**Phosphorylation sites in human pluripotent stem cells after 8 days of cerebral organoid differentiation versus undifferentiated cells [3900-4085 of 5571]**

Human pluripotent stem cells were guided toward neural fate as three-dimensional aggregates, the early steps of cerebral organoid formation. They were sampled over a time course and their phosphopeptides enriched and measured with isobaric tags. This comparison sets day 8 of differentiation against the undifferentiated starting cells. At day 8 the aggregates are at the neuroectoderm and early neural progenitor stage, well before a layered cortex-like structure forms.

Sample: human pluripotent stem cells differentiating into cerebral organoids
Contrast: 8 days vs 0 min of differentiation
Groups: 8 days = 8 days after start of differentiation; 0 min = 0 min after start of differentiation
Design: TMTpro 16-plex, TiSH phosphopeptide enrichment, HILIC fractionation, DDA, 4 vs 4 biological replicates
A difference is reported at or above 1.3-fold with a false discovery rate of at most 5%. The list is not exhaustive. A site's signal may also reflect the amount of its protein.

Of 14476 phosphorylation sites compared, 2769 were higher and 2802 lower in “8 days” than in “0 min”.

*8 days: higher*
Gene,Site,Accession,Description,Fold change,Replicates agreeing,q
PPP1R12A,S507,O14974,Protein phosphatase 1 regulatory subunit 12A,1.5x,4/4,0.02
MSL3,S400,Q8N5Y2,MSL complex subunit 3,1.5x,4/4,0.005
HLCS,S124,P50747,Biotin--protein ligase,1.5x,2/2,0.05
NES,S1128,P48681,Nestin,1.5x,3/3,0.02
SYNRG,S756,Q9UMZ2,Synergin gamma,1.5x,3/3,0.01
NCOR1,S224,O75376,Nuclear receptor corepressor 1,1.5x,4/4,0.005
CLASP2,S585,O75122,CLIP-associating protein 2,1.5x,4/4,0.01
FKBP3,S36,Q00688,Peptidyl-prolyl cis-trans isomerase FKBP3,1.5x,4/4,0.009
NASP,S428,P49321,Nuclear autoantigenic sperm protein,1.5x,4/4,0.003
BAIAP2,S261,Q9UQB8,BAR/IMD domain-containing adapter protein 2,1.5x,4/4,0.004
BOD1L1,S2203,Q8NFC6,Biorientation of chromosomes in cell division protein 1-like 1,1.5x,4/4,0.003
BASP1,S164,P80723,Brain acid soluble protein 1,1.5x,3/3,0.006
BAIAP2,S259,Q9UQB8,BAR/IMD domain-containing adapter protein 2,1.5x,4/4,0.002
CLASP1,S588,Q7Z460,CLIP-associating protein 1,1.5x,4/4,0.003
PTPN13,S1514,Q12923,Tyrosine-protein phosphatase non-receptor type 13,1.5x,2/2,0.02
FAF1,S320,Q9UNN5,FAS-associated factor 1,1.5x,4/4,0.007
SYMPK,S1170,Q92797,Symplekin,1.5x,2/2,0.05
DAP,S49,P51397,Death-associated protein 1,1.5x,3/3,0.01
IQCE,T321,Q6IPM2,IQ domain-containing protein E,1.5x,2/2,0.04
KIAA0430,S926,G8JLP4,Meiosis arrest female protein 1,1.5x,3/3,0.01
MECP2,S78,P51608,Methyl-CpG-binding protein 2,1.5x,4/4,0.002
ELF1,S187,P32519,ETS-related transcription factor Elf-1,1.5x,4/4,0.002
PBRM1,S355,Q86U86,Protein polybromo-1,1.5x,2/2,0.04
CNP,S9,P09543,"2',3'-cyclic-nucleotide 3'-phosphodiesterase",1.5x,3/3,0.02
PHF12,S657,Q96QT6,PHD finger protein 12,1.5x,2/2,0.04
TTC28,S28,Q96AY4,Tetratricopeptide repeat protein 28,1.5x,4/4,0.004
PIK3C2A,S338,O00443,Phosphatidylinositol 4-phosphate 3-kinase C2 domain-containing subunit alpha,1.5x,4/4,0.002
MARK3,S639,P27448,MAP/microtubule affinity-regulating kinase 3,1.5x,4/4,0.003
SRCIN1,S1003,Q9C0H9,SRC kinase signaling inhibitor 1,1.5x,4/4,0.02
LUZP1,T993,Q86V48,Leucine zipper protein 1,1.5x,2/2,0.04
SP3,S73,Q02447,Transcription factor Sp3,1.5x,4/4,0.002
RALGPS2,S329,Q86X27,Ras-specific guanine nucleotide-releasing factor RalGPS2,1.5x,4/4,0.006
STK10,S454,O94804,Serine/threonine-protein kinase 10,1.5x,3/3,0.02
NCOR1,S1533,O75376,Nuclear receptor corepressor 1,1.5x,4/4,0.02
AFF4,S1043,Q9UHB7,AF4/FMR2 family member 4,1.5x,3/3,0.02
HTATSF1,S453,O43719,17S U2 SnRNP complex component HTATSF1,1.5x,2/2,0.04
HNRNPH3,S298,P31942,Heterogeneous nuclear ribonucleoprotein H3,1.5x,4/4,0.02
LEO1,S205,Q8WVC0,RNA polymerase-associated protein LEO1,1.5x,4/4,0.02
RAPGEF6,T668,Q8TEU7,Rap guanine nucleotide exchange factor 6,1.5x,4/4,0.007
SEC62,T158,Q99442,Translocation protein SEC62,1.5x,4/4,0.001
NAV1,S1253,Q8NEY1,Neuron navigator 1,1.5x,4/4,0.004
SRRM2,T367,Q9UQ35,Serine/arginine repetitive matrix protein 2,1.5x,4/4,0.005
SCRIB,S764,A0A0G2JNZ2,Protein scribble homolog,1.5x,4/4,0.01
MAPK4,S386,P31152,Mitogen-activated protein kinase 4,1.5x,3/3,0.03
AP1M1,T154,Q9BXS5,AP-1 complex subunit mu-1,1.5x,4/4,0.02
PRKAA2,S377,A0A087WXX9,5'-AMP-activated protein kinase catalytic subunit alpha-2,1.5x,3/3,0.02
BAD,S75,Q92934,Bcl2-associated agonist of cell death,1.5x,2/2,0.04
CAMSAP1,S629,Q5T5Y3,Calmodulin-regulated spectrin-associated protein 1,1.5x,4/4,0.01
CTNNBL1,S550,A0A087WUB9,Beta-catenin-like protein 1,1.5x,4/4,0.001
CPSF7,S394,Q8N684,Cleavage and polyadenylation specificity factor subunit 7,1.5x,2/2,0.05
KIAA1671,S244,Q9BY89,Uncharacterized protein KIAA1671,1.5x,4/4,0.004
SOX4,S348,Q06945,Transcription factor SOX-4,1.5x,3/3,0.01
MPDZ,S354,O75970,Multiple PDZ domain protein,1.5x,3/3,0.04
SAMD14,S151,Q8IZD0,Sterile alpha motif domain-containing protein 14,1.5x,3/3,0.05
APTX,S135,Q7Z2E3,Aprataxin,1.5x,4/4,0.02
TSC2,S1254,P49815,Tuberin,1.5x,4/4,0.005
LUC7L,S332,Q9NQ29,Putative RNA-binding protein Luc7-like 1,1.5x,4/4,0.003
LDB1,S302,Q86U70,LIM domain-binding protein 1,1.5x,4/4,0.002
APC,S2350,P25054,Adenomatous polyposis coli protein,1.5x,4/4,0.005
H1-5,T4,P16401,Histone H1.5,1.5x,4/4,0.005
PHF2,S905,O75151,Lysine-specific demethylase PHF2,1.5x,4/4,0.003
WIPF3,S149,A6NGB9,WAS/WASL-interacting protein family member 3,1.5x,4/4,0.005
C9orf40,S76,Q8IXQ3,Uncharacterized protein C9orf40,1.5x,4/4,0.008
OPHN1,S652,O60890,Oligophrenin-1,1.5x,3/3,0.02
C11orf57,S92,E9PSC8,NKAP domain containing 1,1.5x,3/3,0.008
AFF4,T528,Q9UHB7,AF4/FMR2 family member 4,1.5x,4/4,0.004
ARID4A,S864,P29374,AT-rich interactive domain-containing protein 4A,1.5x,4/4,0.002
CAMSAP1,S1372,Q5T5Y3,Calmodulin-regulated spectrin-associated protein 1,1.5x,3/3,0.01
KLF3,S250,P57682,Krueppel-like factor 3,1.5x,4/4,0.003
RBMX,S277,P38159,"RNA-binding motif protein, X chromosome",1.5x,3/3,0.03
VCL,S434,P18206,Vinculin,1.5x,3/3,0.02
EML1,S113,O00423,Echinoderm microtubule-associated protein-like 1,1.5x,4/4,0.002
RALY,S135,Q9UKM9,RNA-binding protein Raly,1.5x,4/4,0.003
BCL9,T315,O00512,B-cell CLL/lymphoma 9 protein,1.5x,4/4,0.006
LEO1,S171,Q8WVC0,RNA polymerase-associated protein LEO1,1.5x,4/4,0.006
PHACTR4,S118,Q8IZ21,Phosphatase and actin regulator 4,1.5x,4/4,0.002
AHCTF1,S2181,Q8WYP5,Protein ELYS,1.5x,2/2,0.04
SH3BP5L,S30,Q7L8J4,SH3 domain-binding protein 5-like,1.5x,3/3,0.01
PKP4,S336,Q99569,Plakophilin-4,1.5x,3/3,0.008
RBMX,S332,P38159,"RNA-binding motif protein, X chromosome",1.5x,2/2,0.03
FMNL2,S171,Q96PY5,Formin-like protein 2,1.5x,4/4,0.02
CKAP5,T569,Q14008,Cytoskeleton-associated protein 5,1.5x,4/4,0.004
BRSK1,S508,Q8TDC3,Serine/threonine-protein kinase BRSK1,1.5x,3/3,0.04
PRKRA,S18,O75569,Interferon-inducible double-stranded RNA-dependent protein kinase activator A,1.5x,4/4,0.02
ROCK1,S1341,Q13464,Rho-associated protein kinase 1,1.5x,4/4,0.004
TIAM1,S231,Q13009,Rho guanine nucleotide exchange factor TIAM1,1.5x,4/4,0.004
PRKAB1,S108,Q9Y478,5'-AMP-activated protein kinase subunit beta-1,1.5x,4/4,0.009
ABLIM1,S210,J3QSX6,Actin-binding LIM protein 1,1.5x,4/4,0.003
MAML1,S451,Q92585,Mastermind-like protein 1,1.5x,4/4,0.003
UBXN7,S280,O94888,UBX domain-containing protein 7,1.5x,4/4,0.02
SCAF4,S1063,O95104,SR-related and CTD-associated factor 4,1.5x,4/4,0.009
LARP1,S1040,Q6PKG0,La-related protein 1,1.5x,4/4,0.04
CPSF7,S191,Q8N684,Cleavage and polyadenylation specificity factor subunit 7,1.5x,2/2,0.04

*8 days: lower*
Gene,Residue,Accession,Protein name,Fold change,Replicates agreeing,q
KIF2C,T87,Q99661,Kinesin-like protein KIF2C,1.5x,3/3,0.01
DYNC1LI1,S421,Q9Y6G9,Cytoplasmic dynein 1 light intermediate chain 1,1.5x,4/4,0.003
AKAP12,S347,Q02952,A-kinase anchor protein 12,1.5x,3/3,0.03
KMT2C,S2811,Q8NEZ4,Histone-lysine N-methyltransferase 2C,1.5x,3/3,0.009
ANK2,S3793,Q01484,Ankyrin-2,1.5x,4/4,0.009
SRSF5,S250,Q13243,Serine/arginine-rich splicing factor 5,1.5x,4/4,0.004
PRPF38B,S475,Q5VTL8,Pre-mRNA-splicing factor 38B,1.5x,3/3,0.01
HN1L,S120,A6NGP5,Hematological and neurological expressed 1-like protein,1.5x,4/4,0.007
VDAC1,S57,P21796,Non-selective voltage-gated ion channel VDAC1,1.5x,3/3,0.01
DNAJB14,S69,Q8TBM8,DnaJ homolog subfamily B member 14,1.5x,3/3,0.01
PDZD2,S1270,O15018,PDZ domain-containing protein 2,1.5x,2/2,0.04
JMJD1C,S470,A0A1W2PNZ9,Probable JmjC domain-containing histone demethylation protein 2C,1.5x,4/4,0.004
FAM193B,S785,Q96PV7,Protein FAM193B,1.5x,2/2,0.03
REPS2,S550,Q8NFH8,RalBP1-associated Eps domain-containing protein 2,1.5x,2/2,0.04
PA2G4,S361,Q9UQ80,Proliferation-associated protein 2G4,1.5x,3/3,0.02
TPX2,S654,Q9ULW0,Targeting protein for Xklp2,1.5x,4/4,0.007
ARID4B,S912,Q4LE39,AT-rich interactive domain-containing protein 4B,1.5x,2/2,0.05
NHERF1,S269,O14745,Na(+)/H(+) exchange regulatory cofactor NHE-RF1,1.5x,4/4,0.002
EIF4B,S192,P23588,Eukaryotic translation initiation factor 4B,1.5x,3/3,0.02
TLE3,S267,Q04726,Transducin-like enhancer protein 3,1.5x,4/4,0.003
KIF23,S902,Q02241,Kinesin-like protein KIF23,1.5x,4/4,0.006
SKI,S720,P12755,Ski oncogene,1.5x,4/4,0.01
NCAPD2,T1352,Q15021,Condensin complex subunit 1,1.5x,4/4,0.01
GIGYF1,S406,O75420,GRB10-interacting GYF protein 1,1.5x,3/3,0.04
CD2AP,S458,Q9Y5K6,CD2-associated protein,1.5x,4/4,0.01
STK26,T178,Q9P289,Serine/threonine-protein kinase 26,1.5x,2/2,0.02
TUT1,T329,Q9H6E5,Speckle targeted PIP5K1A-regulated poly(A) polymerase,1.5x,4/4,0.01
ACIN1,S639,Q9UKV3,Apoptotic chromatin condensation inducer in the nucleus,1.5x,3/3,0.02
DDX54,S782,Q8TDD1,ATP-dependent RNA helicase DDX54,1.5x,4/4,0.02
ATAD5,S1222,Q96QE3,ATPase family AAA domain-containing protein 5,1.5x,4/4,0.004
RNF185,T106,Q96GF1,E3 ubiquitin-protein ligase RNF185,1.5x,4/4,0.004
ZC3H12A,S344,Q5D1E8,Endoribonuclease ZC3H12A,1.5x,3/3,0.03
TRIP10,S296,Q15642,Cdc42-interacting protein 4,1.5x,4/4,0.002
TNIK,S769,Q9UKE5,TRAF2 and NCK-interacting protein kinase,1.5x,4/4,0.01
MKI67,S357,P46013,Proliferation marker protein Ki-67,1.5x,4/4,0.003
ZNF574,T152,Q6ZN55,Zinc finger protein 574,1.5x,4/4,0.003
HNRNPR,S252,O43390,Heterogeneous nuclear ribonucleoprotein R,1.5x,4/4,0.004
CHAMP1,S507,Q96JM3,Chromosome alignment-maintaining phosphoprotein 1,1.5x,4/4,0.002
MTMR14,S529,Q8NCE2,"Phosphatidylinositol-3,5-bisphosphate 3-phosphatase MTMR14",1.5x,2/2,0.04
PAPOLA,S509,P51003,Poly(A) polymerase alpha,1.5x,3/3,0.02
PACSIN3,S319,Q9UKS6,Protein kinase C and casein kinase substrate in neurons protein 3,1.5x,4/4,0.01
PPID,S2,Q08752,Peptidyl-prolyl cis-trans isomerase D,1.5x,4/4,0.006
SPTBN1,S2341,Q01082,"Spectrin beta chain, non-erythrocytic 1",1.5x,4/4,0.002
TICRR,T1677,Q7Z2Z1,Treslin,1.5x,4/4,0.003
GAPDH,S192,P04406,Glyceraldehyde-3-phosphate dehydrogenase,1.5x,4/4,0.006
MAP4,S358,P27816,Microtubule-associated protein,1.5x,4/4,0.003
FTSJ3,S688,Q8IY81,pre-rRNA 2'-O-ribose RNA methyltransferase FTSJ3,1.5x,4/4,0.03
ZC3HAV1,S335,Q7Z2W4,Zinc finger CCCH-type antiviral protein 1,1.5x,3/3,0.03
PCYT1B,S233,Q9Y5K3,Choline-phosphate cytidylyltransferase B,1.5x,3/3,0.02
TRIM28,S258,Q13263,Transcription intermediary factor 1-beta,1.5x,4/4,0.006
DOCK2,S838,Q92608,Dedicator of cytokinesis protein 2,1.5x,3/3,0.01
SRRM1,S292,Q8IYB3,Serine/arginine repetitive matrix protein 1,1.5x,4/4,0.02
USP32,S1588,Q8NFA0,Ubiquitin carboxyl-terminal hydrolase,1.5x,2/2,0.04
MKI67,T1503,P46013,Proliferation marker protein Ki-67,1.5x,4/4,0.008
ALDH4A1,S44,P30038,"Delta-1-pyrroline-5-carboxylate dehydrogenase, mitochondrial",1.5x,3/3,0.01
DBF4,S381,Q9UBU7,Protein DBF4 homolog A,1.5x,4/4,0.01
ABCF1,S109,Q8NE71,ATP-binding cassette sub-family F member 1,1.5x,4/4,0.003
YAP1,S340,P46937,Transcriptional coactivator YAP1,1.5x,3/3,0.04
SLC45A4,S346,Q5BKX6,Solute carrier family 45 member 4,1.5x,4/4,0.004
MTA3,S428,Q9BTC8,Metastasis-associated protein MTA3,1.5x,4/4,0.02
MCM4,S26,P33991,DNA replication licensing factor MCM4,1.5x,4/4,0.004
AUTS2,S1250,Q8WXX7,Autism susceptibility gene 2 protein,1.5x,3/3,0.03
CTNND1,T906,O60716,Catenin delta-1,1.5x,4/4,0.01
SALL4,S126,Q9UJQ4,Sal-like protein 4,1.5x,4/4,0.003
FAM83H,S1068,Q6ZRV2,Protein FAM83H,1.5x,4/4,0.005
PIK3C2A,S60,O00443,Phosphatidylinositol 4-phosphate 3-kinase C2 domain-containing subunit alpha,1.5x,3/3,0.02
TBL2,S420,Q9Y4P3,Transducin beta-like protein 2,1.5x,3/3,0.02
BRCA2,S492,P51587,Breast cancer type 2 susceptibility protein,1.5x,4/4,0.01
TCOF1,S1378,Q13428,Treacle protein,1.5x,4/4,0.007
FOXO1,S298,Q12778,Forkhead box protein O1,1.5x,3/3,0.02
EEF2,T435,P13639,Elongation factor 2,1.5x,4/4,0.02
GRAMD1A,S59,Q96CP6,GRAM domain-containing protein 1A,1.5x,3/3,0.02
EPS8L2,S570,Q9H6S3,Epidermal growth factor receptor kinase substrate 8-like protein 2,1.5x,3/3,0.02
NIBAN2,S641,Q96TA1,Protein Niban 2,1.5x,4/4,0.005
SRRM2,S1972,Q9UQ35,Serine/arginine repetitive matrix protein 2,1.5x,4/4,0.01
FGD6,S70,Q6ZV73,"FYVE, RhoGEF and PH domain-containing protein 6",1.5x,4/4,0.003
DCLK1,S337,O15075,Serine/threonine-protein kinase DCLK1,1.5x,4/4,0.009
HMGN5,T31,P82970,High mobility group nucleosome-binding domain-containing protein 5,1.5x,3/3,0.03
TFE3,S554,P19532,Transcription factor E3,1.5x,2/2,0.03
ZC3H14,S665,Q6PJT7,Zinc finger CCCH domain-containing protein 14,1.5x,3/3,0.03
NCL,S591,P19338,Nucleolin,1.5x,4/4,0.02
DDX20,S714,Q9UHI6,Probable ATP-dependent RNA helicase DDX20,1.5x,4/4,0.002
SMARCA1,S119,P28370,Probable global transcription activator SNF2L1,1.5x,4/4,0.004
TROAP,S16,Q12815,Tastin,1.5x,3/3,0.009
CAMSAP3,S756,Q9P1Y5,Calmodulin-regulated spectrin-associated protein 3,1.5x,4/4,0.003
WASHC2A,S498,Q641Q2,WASH complex subunit 2A,1.5x,4/4,0.003
ORC6,T195,Q9Y5N6,Origin recognition complex subunit 6,1.5x,4/4,0.003
ZYX,S267,Q15942,Zyxin,1.5x,4/4,0.002
CHAMP1,S436,Q96JM3,Chromosome alignment-maintaining phosphoprotein 1,1.5x,4/4,0.02
SRRM2,S1014,Q9UQ35,Serine/arginine repetitive matrix protein 2,1.5x,4/4,0.03
ATAD5,T603,Q96QE3,ATPase family AAA domain-containing protein 5,1.5x,4/4,0.005
CINP,T10,Q9BW66,Cyclin-dependent kinase 2-interacting protein,1.5x,4/4,0.02
XRCC1,S268,P18887,DNA repair protein XRCC1,1.5x,4/4,0.004